## Dna2 DNA replication ATP-dependent helicase/nuclease DNA2, Mus musculus

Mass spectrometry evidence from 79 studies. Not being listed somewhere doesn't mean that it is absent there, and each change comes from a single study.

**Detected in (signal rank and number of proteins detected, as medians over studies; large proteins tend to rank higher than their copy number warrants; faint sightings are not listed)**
* blood progenitor cells  #1500 of 8300 (1 study)
* pluripotent stem cells  #1500 of 7000 (1 study)
* bone marrow inflammatory monocytes  #1900 of 6700 (1 study)
* head  #1900 of 5800 (1 study)
* embryo  #2000 of 5700 (1 study)
* MutuDC cells  #2300 of 6400 (1 study)
* CGR8 cells  #2200 of 6000 (1 study)
* somites  #2600 of 7500 (1 study)
* gastruloids  #2300 of 5000 (1 study)
* bone marrow monocytes  #2100 of 4100 (1 study)
* embryonic stem cells  #2600 of 5300 (19 studies, middle half 2300 to 3000)
* anterior presomitic mesoderm  #3100 of 7500 (1 study)
* spinal cord macrophages  #3300 of 8400 (1 study)
* epididymal white adipose tissue  #2500 of 4400 (1 study)
* retinal progenitor cells  #2600 of 4700 (1 study)
* T cells  #3100 of 6800 (2 studies, 2500 to 3700)
* bone marrow  #3300 of 7600 (2 studies, 3200 to 3400)
* posterior presomitic mesoderm  #3300 of 7400 (1 study)
* blood myeloid cells  #3000 of 6000 (1 study)
* spermatocytes  #3300 of 7000 (1 study)
* BV-2 cells  #3100 of 6200 (3 studies, 2800 to 5500)
* embryo head  #3400 of 7400 (1 study)
* lung tumor  #2600 of 4400 (1 study)
* fetal liver HSPCs  #2500 of 3800 (1 study)
* cortical GFP-negative cells  #2800 of 4700 (1 study)
* thymus  #3700 of 8000 (1 study)
* neuroblastoma tumor  #3800 of 8200 (2 studies, 3100 to 4500)
* activated CD4+ T cells  #2900 of 4800 (1 study)
* spermatogonia  #3600 of 7300 (1 study)
* spleen  #3900 of 7500 (3 studies, 3700 to 5400)
* round spermatids  #3800 of 7000 (1 study)
* B16-F10 cells  #4000 of 7400 (1 study)
* Ba/F3 cells  #3400 of 5300 (2 studies, 2800 to 3900)
* Th2 cells  #4100 of 7200 (2 studies, 4000 to 4300)
* neocortex  #3600 of 5100 (1 study)
* AML cells  #3900 of 5600 (1 study)
* CD8+ T cells  #4500 of 7400 (4 studies, 3500 to 4900)
* bone marrow-derived macrophages  #4600 of 7800 (1 study)
* RAW264.7 cells  #4300 of 6200 (1 study)
* B cells  #4700 of 7500 (1 study)
* IMG microglial cells  #5000 of 7700 (2 studies, 4900 to 5200)
* testis  #5700 of 9600 (2 studies, 5400 to 6100)

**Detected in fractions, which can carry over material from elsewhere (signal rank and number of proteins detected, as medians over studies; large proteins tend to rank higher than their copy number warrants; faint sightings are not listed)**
* bone marrow, membranes  #520 of 8500 (1 study)
* embryonic stem cells, chromatin  #1800 of 7900 (1 study)

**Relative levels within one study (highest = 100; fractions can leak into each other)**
* fractions of neural stem cells: cytosol 100, whole 55, nucleus 19

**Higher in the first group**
* TLR9 ligand added vs none, in wild-type B cells stimulated with anti-IgM and anti-CD40 [splenic CD23+ B cells from mice, purified and stimulated in vitro]: 1.5x (n=4)
* TLR9 ligand added vs none, in Rock1 knockout B cells stimulated with anti-IgM and anti-CD40 [splenic CD23+ B cells from mice, purified and stimulated in vitro]: 1.5x (n=4)
* anti-CD40 + IL-4 (40 h) vs naive [B cells purified from lymph nodes of adult C57BL/6 mice]: quantified only in CD40 + IL-4 (n=3)
* anti-IgM (40 h) vs naive [B cells purified from lymph nodes of adult C57BL/6 mice]: quantified only in IgM (n=3)
* anti-IgM + anti-CD40 (40 h) vs naive [B cells purified from lymph nodes of adult C57BL/6 mice]: quantified only in IgM + CD40 (n=3)
* anti-IgM + anti-CD40 + IL-4 (40 h) vs naive [B cells purified from lymph nodes of adult C57BL/6 mice]: quantified only in IgM + CD40 + IL-4 (n=3)
* anti-IgM + IL-4 (40 h) vs naive [B cells purified from lymph nodes of adult C57BL/6 mice]: quantified only in IgM + IL-4 (n=3)
* CD3/CD28 activation for 48 h vs non-stimulated, empty vector [primary CD4+ T cells from mice transduced with an empty vector]: 2.2x (n=4)
* late G1 (high phospho-Rb) vs G0/early G1 (low phospho-Rb) [activated OT-1 CD8 T cells expanded in culture from mouse lymph nodes, fixed and sorted by cell cycle phase]: 1.6x (n=3)
* CD3/CD28 stimulation for 48 h vs not stimulated, Foxk1 knockout [CD8+ T cells from wild-type mice]: quantified only in KO 48 h (n=4)
* Lonp1 siRNA knockdown (48 h) vs non-targeting siRNA [immortalized mouse embryonic fibroblasts]: quantified only in LONP1 KD (n=3)

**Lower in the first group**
* Myc knockout vs control [splenic follicular B cells from mice, sorted and activated in culture with anti-IgM and IL-4 for 24 h]: quantified only in Control (n=3)
* rapamycin vs no rapamycin, both with anti-IgM + anti-CD40 + IL-4 [primary B cells from mouse lymph nodes, activated in culture]: quantified only in IgM+CD40+IL-4 (n=3)
* quizartinib (1.5 h) vs untreated [mouse Ba/F3 cells expressing FLT3-ITD with the insertion in the juxtamembrane domain]: 1.6x (n=4)
* quizartinib (24 h) vs untreated [mouse Ba/F3 cells expressing FLT3-ITD with the insertion in the tyrosine kinase domain]: 2.9x (n=4)
* midostaurin (100 nM, 24 h) vs untreated [subcellular fractions of mouse Ba/F3 cells expressing FLT3-ITD in the juxtamembrane domain]: 4.7x (n=3)
* DSS colitis day 38 vs healthy [decellularized extracellular matrix of colon from mice]: 6.8x (n=5)
* DSS colitis day 80 vs healthy [decellularized extracellular matrix of colon from mice]: 8.8x (n=5)
* CHIR99021 only (PD0325901 withdrawn) for 3 days vs 2iL [mouse E14Tg2a embryonic stem cells]: 2.5x (n=3)
* 50 nM rapamycin (40 h) vs DMSO in control cells [mouse EPP2 pancreatic cancer cells with doxycycline-induced Cas9]: 1.5x (n=5)
* Ctu1 knockout vs control, both with 50 nM rapamycin [mouse EPP2 pancreatic cancer cells with doxycycline-induced Cas9]: 1.9x (n=5)
* Elp3 knockout vs control, both with 50 nM rapamycin [mouse EPP2 pancreatic cancer cells with doxycycline-induced Cas9]: 1.7x (n=5)
* 50 nM rapamycin (40 h) vs DMSO in Ctu1 knockout cells [mouse EPP2 pancreatic cancer cells with doxycycline-induced Cas9]: 2.5x (n=5)
* 50 nM rapamycin (40 h) vs DMSO in Elp3 knockout cells [mouse EPP2 pancreatic cancer cells with doxycycline-induced Cas9]: 2.3x (n=5)
* 6-AN/Cys@ZIF-8 (24 h) vs untreated [mouse Hepa1-6 hepatoma cells]: 1.7x (n=4)
* 4F mini-oocytes (day 21) vs in vivo fully grown oocytes [oocyte-like cells (mini-oocytes) induced in culture from mouse embryonic stem cells vs fully grown oocytes collected from ovaries of mice]: 2.9x (n=3)
* CpG vs mock [MutuDC dendritic cell line from mouse]: 2.3x (n=3)
* bafilomycin A1 vs mock [MutuDC dendritic cell line from mouse]: 2x (n=3)
* early pachytene vs zygotene spermatocytes [sorted male germ cells from mouse testis]: 1.6x (n=3)
* 4 weeks vs 1 week of age [spleen of C57BL/6J mice]: 3.1x (n=10)
* 8 weeks vs 4 weeks of age [spleen of C57BL/6J mice]: 1.9x (n=10)

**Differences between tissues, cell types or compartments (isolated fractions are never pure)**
* RFP-positive vs reporter-negative cells [FACS-sorted cells from mouse embryonic stem cell-derived gastruloids]: 1.7x lower (n=3)
* nucleus vs whole cell input [mouse neural stem cells]: 2.7x lower (n=4)
* nucleus vs cytosol [mouse neural stem cells]: 5.1x lower (n=4)
* somites vs anterior PSM at timepoint 2 [Mus musculus]: 1.9x higher (n=4)